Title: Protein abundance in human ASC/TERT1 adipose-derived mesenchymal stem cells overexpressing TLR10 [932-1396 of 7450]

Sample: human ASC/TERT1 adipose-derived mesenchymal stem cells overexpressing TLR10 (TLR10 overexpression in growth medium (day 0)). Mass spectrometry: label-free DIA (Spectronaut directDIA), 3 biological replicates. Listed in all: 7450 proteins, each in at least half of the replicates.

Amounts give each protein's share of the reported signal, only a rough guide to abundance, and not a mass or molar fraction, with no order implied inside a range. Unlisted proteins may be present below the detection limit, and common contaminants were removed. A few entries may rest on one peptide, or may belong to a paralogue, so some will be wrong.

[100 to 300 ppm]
Gene	Accession
ABCF1	Q8NE71
ACOT1	Q86TX2
ACOT2	P49753
ACOT7	O00154
ACOT9	Q9Y305
ACP1	P24666
ADD1	P35611
ADIRF	Q15847
AGFG1	P52594
AHCYL1	O43865
AHNAK2	Q8IVF2
AIMP2	Q13155
AK4	P27144
ALDH18A1	P54886
ALDH1B1	P30837
ALDH2	P05091
ALDH6A1	Q02252
ALYREF	Q86V81
AP1M1	Q9BXS5
AP2A1	O95782
AP3D1	O14617
ARF6	P62330
ARL8B	Q9NVJ2
ASAH1	Q13510
ASS1	P00966
ATP2B4	P23634
ATP5F1D	P30049
ATP5F1EP2	Q5VTU8
ATP5IF1	Q9UII2
ATP5MG	O75964
ATP6V1A	P38606
ATP6V1H	Q9UI12
BAG2	O95816
BCAP31	P51572
BCAT1	P54687
BLMH	Q13867
BLVRA	P53004
BRCC3	P46736
BUB3	O43684
CAPRIN1	Q14444
CARS1	P49589
CATSPER2	Q96P56
CBX3	Q13185
CCDC124	Q96CT7
CCDC50	Q8IVM0
CD99	P14209
CLASP2	O75122
CNP	P09543
COL14A1	Q05707
COL5A1	P20908
COL8A1	P27658
COMT	P21964
COPS2	P61201
COPS5	Q92905
COPS8	Q99627
CORO1B	Q9BR76
COX6B1	P14854
CPSF6	Q16630
CRAT	P43155
CRYZ	Q08257
CTNNA1	P35221
CTPS1	P17812
CTSA	P10619
CTSC	P53634
CUL2	Q13617
CUL4B	Q13620
CYB5B	O43169
CYFIP1	Q7L576
DAP	P51397
DAZAP1	Q96EP5
DCTN1	Q14203
DCTN3	O75935
DDAH1	O94760
DDX1	Q92499
DEK	P35659
DHCR7	Q9UBM7
DHX15	O43143
DNAJA1	P31689
DNAJA2	O60884
DNAJB1	P25685
DNASE2	O00115
DPM1	O60762
DPP3	Q9NY33
DPP7	Q9UHL4
DTD1	Q8TEA8
DTYMK	P23919
DYNC1LI1	Q9Y6G9
DYNLL2	Q96FJ2
ECI2	O75521
EDF1	O60869
EHD2	Q9NZN4
EHD3	Q9NZN3
EIF2AK2	P19525
EIF3M	Q7L2H7
EIF4A2	Q14240
EIF5B	O60841
EML5	Q05BV3
ENAH	Q8N8S7
EPB41L3	Q9Y2J2
EPHX1	P07099
ERLIN2	O94905
EWSR1	Q01844
FAH	P16930
FAM120A	Q9NZB2
FAM3C	Q92520
FAP	Q12884
FARSA	Q9Y285
FGF2	P09038
FH	P07954
FKBP7	Q9Y680
FLII	Q13045
FUS	P35637
G3BP1	Q13283
GAA	P10253
GDI1	P31150
GFPT1	Q06210
GFUS	Q13630
GGCT	O75223
GMPPA	Q96IJ6
GMPPB	Q9Y5P6
GMPS	P49915
GNG12	Q9UBI6
GNL3	Q9BVP2
GPD2	P43304
GPS1	Q13098
GRHPR	Q9UBQ7
GSPT1	P15170
GSS	P48637
GSTK1	Q9Y2Q3
GSTM2	P28161
GYG1	P46976
H1-0	P07305
HDAC2	Q92769
HDGFL2	Q7Z4V5
HEBP2	Q9Y5Z4
HECTD1	Q9ULT8
HGS	O14964
HMGB1	P09429
HNRNPA0	Q13151
HPCAL1	P37235
HUWE1	Q7Z6Z7
HYPK	Q9NX55
IGF2BP3	O00425
IGF2R	P11717
ISG15	P05161
ITGA2	P17301
ITGAV	P06756
KCTD12	Q96CX2
KLC1	Q07866
KPNA6	O60684
KTN1	Q86UP2
LAMTOR1	Q6IAA8
LAMTOR2	Q9Y2Q5
LAMTOR3	Q9UHA4
LEMD2	Q8NC56
LETM1	O95202
LMO7	Q8WWI1
LNPEP	Q9UIQ6
LRP2	P98164
LRRC47	Q8N1G4
LRRK1	Q38SD2
LSM8	O95777
LSS	P48449
LUC7L2	Q9Y383
MAGOHB	Q96A72
MAPK1	P28482
MARCHF9	Q86YJ5
MARS1	P56192
MAT2A	P31153
MCTS1	Q9ULC4
MCU	Q8NE86
ME1	P48163
METAP1	P53582
METAP2	P50579
MLEC	Q14165
MOB1B/MOB1A	Q7L9L4
MPI	P34949
MRC2	Q9UBG0
MRPL12	P52815
MT-ATP6	P00846
MTAP	Q13126
MTCH2	Q9Y6C9
MTPN	P58546
MYH10	P35580
MYO1D	O94832
NAA15	Q9BXJ9
NAA16	Q6N069
NCKAP1L	P55160
NDUFA5	Q16718
NDUFAF2	Q8N183
NDUFB10	O96000
NDUFB11	Q9NX14
NDUFS1	P28331
NDUFV2	P19404
NNT	Q13423
NOMO2	Q5JPE7
NPC2	P61916
NPLOC4	Q8TAT6
NQO1	P15559
NUCKS1	Q9H1E3
NUDCD1	Q96RS6
NUDT21	O43809
NUDT5	Q9UKK9
NUMA1	Q14980
NUP62	P37198
OAT	P04181
OGDH	Q02218
OGFOD3	Q6PK18
OXSR1	O95747
P3H3	Q8IVL6
PACSIN2	Q9UNF0
PAPSS2	O95340
PARVA	Q9NVD7
PCK2	Q16822
PCYOX1	Q9UHG3
PCYT1A	P49585
PDCD5	O14737
PDCD6	O75340
PDGFRB	P09619
PDXK	O00764
PFDN2	Q9UHV9
PFDN5	Q99471
PGRMC2	O15173
PHPT1	Q9NRX4
PIK3C3	Q8NEB9
PNP	P00491
POFUT1	Q9H488
PPA2	Q9H2U2
PPIF	P30405
PPIL1	Q9Y3C6
PPP1R12A	O14974
PPP1R7	Q15435
PPP5C	P53041
PRDX2	P32119
PRNP	P04156
PRPF19	Q9UMS4
PRRC1	Q96M27
PSMB2	P49721
PSMB4	P28070
PSMC3	P17980
PSMC4	P43686
PSMD1	Q99460
PSMD11	O00231
PSMD5	Q16401
PSMD9	O00233
PTPN1	P18031
QKI	Q96PU8
RAB1B	Q9H0U4
RAB22A	Q9UL26
RAB5C	P51148
RAD23B	P54727
RAI14	Q9P0K7
RALY	Q9UKM9
RANGAP1	P46060
RAP1GDS1	P52306
RAP2B	P61225
RBBP4	Q09028
RBM39	Q14498
RBM4	Q9BWF3
REXO2	Q9Y3B8
RHOG	P84095
RNPS1	Q15287
RPA3	P35244
RPS5	P46782
RTRAF	Q9Y224
SAFB	Q15424
SAFB2	Q14151
SARS1	P49591
SBDS	Q9Y3A5
SCCPDH	Q8NBX0
SCRN1	Q12765
SEC23IP	Q9Y6Y8
SEC62	Q99442
SERPINB6	P35237
SF3B2	Q13435
SFXN1	Q9H9B4
SGTA	O43765
SH3GL1	Q99961
SH3PXD2B	A1X283
SKIC3	Q6PGP7
SLC12A2	P55011
SLC1A5	Q15758
SLC35B2	Q8TB61
SMS	P52788
SNRNP200	O75643
SNRPE	P62304
SNX12	Q9UMY4
SORD	Q00796
SPAG9	O60271
SPARC	P09486
SPCS2	Q15005
SPCS3	P61009
SPG21	Q9NZD8
SRP54	P61011
SRP72	O76094
SRPRA	P08240
SRPRB	Q9Y5M8
SRRT	Q9BXP5
SRSF1	Q07955
SRSF9	Q13242
SSR1	P43307
SSR4	P51571
SUCLG1	P53597
SUMO1	P63165
SUPT16H	Q9Y5B9
TBL2	Q9Y4P3
TCEA1	P23193
THRAP3	Q9Y2W1
TIMM9	Q9Y5J7
TNS3	Q68CZ2
TOMM70	O94826
TOP1	P11387
TP53BP1	Q12888
TPM1	P09493
TPP2	P29144
TRAP1	Q12931
TRIM5	Q9C035
TSPAN3	O60637
TTC1	Q99614
TUBB3	Q13509
TWF2	Q6IBS0
UAP1	Q16222
UBA2	Q9UBT2
UBA6	A0AVT1
UBE2I	P63279
UBE2Q1	Q7Z7E8
UFL1	O94874
UPF1	Q92900
UQCRC2	P22695
UQCRFS1	P47985
UROD	P06132
USP10	Q14694
USP14	P54578
USP5	P45974
UVRAG	Q9P2Y5
VAPA	Q9P0L0
VBP1	P61758
VTA1	Q9NP79
WIPI1	Q5MNZ9
XPNPEP1	Q9NQW7
YAP1	P46937
YBX3	P16989
YIPF5	Q969M3
YWHAH	Q04917

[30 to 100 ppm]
Gene	Protein id
ABCE1	P61221
ACAT2	Q9BWD1
ADAR	P55265
ADI1	Q9BV57
ADSS2	P30520
AIFM1	O95831
ARHGAP18	Q8N392
ARL2	P36404
ARPC1A	Q92747
ASAP1	Q9ULH1
BDH2	Q9BUT1
BTF3	P20290
CEP170	Q5SW79
CIRBP	Q14011
CLINT1	Q14677
CPPED1	Q9BRF8
CSK	P41240
CSRP2	Q16527
DHRS4	Q9BTZ2
DHRS7	Q9Y394
DIAPH1	O60610
DKC1	O60832
DRG1	Q9Y295
ECHS1	P30084
ECI1	P42126
EIF3J	O75822
EML4	Q9HC35
ESD	P10768
FAM162A	Q96A26
FHL3	Q13643
FMR1	Q06787
FSTL1	Q12841
FUCA1	P04066
FXR1	P51114
G3BP2	Q9UN86
GALK1	P51570
GCLM	P48507
GCSH	P23434
GOPC	Q9HD26
HINT1	P49773
HM13	Q8TCT9
HMGCL	P35914
HSBP1	O75506
HSD17B10	Q99714
HSD17B12	Q53GQ0
IDE	P14735
IDI1	Q13907
ITGA1	P56199
JPT2	Q9H910
KANK2	Q63ZY3
KDR	P35968
KLK4	Q9Y5K2
L3HYPDH	Q96EM0
LNPK	Q9C0E8
LRPAP1	P30533
LRRC40	Q9H9A6
MAP2K1	Q02750
MCM3	P25205
MMP2	P08253
MOXD1	Q6UVY6
NCKAP1	Q9Y2A7
NDUFB4	O95168
NDUFS8	O00217
NLN	Q9BYT8
NOP2	P46087
NPC1	O15118
NTPCR	Q9BSD7
NUP155	O75694
NUP98	P52948
OPTN	Q96CV9
PALM2AKAP2	Q9Y2D5
PCNP	Q8WW12
PFAS	O15067
PGM5	Q15124
PMPCB	O75439
POFUT2	Q9Y2G5
POTEJ	P0CG39
PPP3CA	Q08209
PPP6C	O00743
PRKAA1	Q13131
PRKAR2A	P13861
PRKCA	P17252
PRPF6	O94906
PSMB8	P28062
PSMB9	P28065
PSMD12	O00232
PTX3	P26022
RMDN1	Q96DB5
ROCK2	O75116
S100A4	P26447
SACM1L	Q9NTJ5
SCAMP3	O14828
SDF4	Q9BRK5
SERPINE1	P05121
SF3A3	Q12874
SF3B6	Q9Y3B4
SNRPB	P14678
SNRPC	P09234
SNU13	P55769
SNX2	O60749
SNX5	Q9Y5X3
SPATS2L	Q9NUQ6
SRSF6	Q13247
SSR3	Q9UNL2
STAT2	P52630
STX7	O15400
TCOF1	Q13428
TJP2	Q9UDY2
TMED4	Q7Z7H5
TMEM167A	Q8TBQ9
TMEM33	P57088
TOP2B	Q02880
TRIR	Q9BQ61
UBAP2L	Q14157
UBR4	Q5T4S7
UBTF	P17480
VASP	P50552
WDR12	Q9GZL7
XPOT	O43592
ZNF230	Q9UIE0
ZNF780B	Q9Y6R6